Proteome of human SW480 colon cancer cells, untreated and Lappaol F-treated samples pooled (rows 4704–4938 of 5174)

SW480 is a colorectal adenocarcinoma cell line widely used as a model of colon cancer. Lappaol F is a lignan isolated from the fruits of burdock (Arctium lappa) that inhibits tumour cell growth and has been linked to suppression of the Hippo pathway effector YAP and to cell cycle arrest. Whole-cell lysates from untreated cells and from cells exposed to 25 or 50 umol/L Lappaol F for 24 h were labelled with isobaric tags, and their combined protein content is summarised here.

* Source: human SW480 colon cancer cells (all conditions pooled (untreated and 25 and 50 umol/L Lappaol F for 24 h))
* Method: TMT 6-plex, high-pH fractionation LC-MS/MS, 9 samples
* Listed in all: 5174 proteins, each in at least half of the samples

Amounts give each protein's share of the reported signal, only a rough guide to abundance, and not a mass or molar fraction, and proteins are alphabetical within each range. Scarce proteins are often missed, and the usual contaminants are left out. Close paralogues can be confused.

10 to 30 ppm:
ABCB8; ABCC4; ABHD16A; ACAD11; ACOX3; AFG1L; AGPAT1; ALKBH1; AP3M2; APC; ARFGEF1; ARHGAP26; ARID1B; ATE1; ATG101; ATG12; ATXN7L3; B3GAT3; BBX; BCAM; BCAT2; BET1L; BICRA; BIRC5; BRPF1/BRPF3; C18orf21; C1orf52; C8orf82; CAPN5.
CARS2; CCDC97; CD58; CDA; CDC26; CENPU; CETN3; CHST12; CIR1; CIZ1; CMTM4; CNOT6; CPNE8/CPNE9/CPNE5; CPPED1; CRACD; CRTC3/CRTC2; CRYBG1; CTC1; CTDSP1/CTDSPL; CTIF; CUSTOS; DAGLB; DCAKD; DDHD2; DGCR8; DGKZ; DHRS11; DLG5; DMAC2.
DNAJB6; DNTTIP1; DOCK6; DPM3; EFNB1; EIF2AK3; EMC7; EP300; ERCC4; EXT2; EYA3; FAM20B; FAM241B; FBN1/FBN2; FBXO28; FBXO6; FPGS; GEMIN7; GNB1L; GPALPP1; GPAT3; GTF2H4; GTPBP3; HAUS1; HAUS4; HAUS6; HDAC6; HDHD3; HELZ.
HELZ2; HSD17B8; IFRD2; IFT56; IMUP; INO80; INPP5K; INTS15; IQGAP3; IREB2; IVNS1ABP; JAK1; KCTD9; KHDC4; LARS2; LCOR; LRCH4; LRRC42; LRRFIP2; LZTS2; MACO1; MAN2A2; MAP1A; MAP1LC3B/MAP1LC3B2; MAP3K20; MELTF; MMGT1; MPZL1; MSL2.
MTFP1; MTMR12; MTMR14; MUTYH; MYO5C; NDUFA11; NDUFAF7; NEIL2; NFATC1; NFATC2IP; NHSL1; NKIRAS2; NR2F6; NRDE2; NSD1; NUDT19; OSBPL6; OSTF1; OVCA2; PABIR1; PAFAH1B2; PFKFB3/PFKFB1; PGGT1B; PGS1; PHF2; PHLDB1; PLEK2; PLEKHH3; PLGRKT.
PRADC1; PRMT7; RAB38/RAB29/RAB32; RAB4A/RAB4B; RAD54B; REL; RGPD5/RGPD8; RHBDF2; RHOT2; RNF10; RNF169; RRAS; RSRC1; RUSF1; RYBP; SAP130; SEL1L3; SELENOF; SEPTIN5; SFXN2; SGPP1; SGSM3; SH3RF1; SHCBP1; SIN3B; SLC4A7; SNX18; SOWAHC; SPECC1.
SPINDOC; STX17; STX8; SUMF1; SVIL; TBC1D22A; TCEAL4; TDP2; THEM6; THNSL1; TIPIN; TJAP1; TJP3; TMEM11; TMEM201; TMEM245; TMEM41A; TMX3; TNFAIP2; TOM1L1; TP53I11; TP53I3; TRAF6; TREX1; TRIM37; TRIM65; TRMT11; TSC1; TSC2.
TSSC4; TTC14; TTC17; TTPAL; TUSC2; TXNDC9; UAP1L1; UQCR10; URI1; USF2; USP34; VRK2; WASHC3; WDR4; WDR73; WDSUB1; WNT16; XIAP; YIPF4; YIPF5; ZBTB7A; ZBTB9; ZC3HAV1L; ZCCHC7; ZDHHC17; ZFAND2B; ZFAND6; ZFX/ZFY; ZNF385B.
ZNF687; ZNF830; ZZZ3.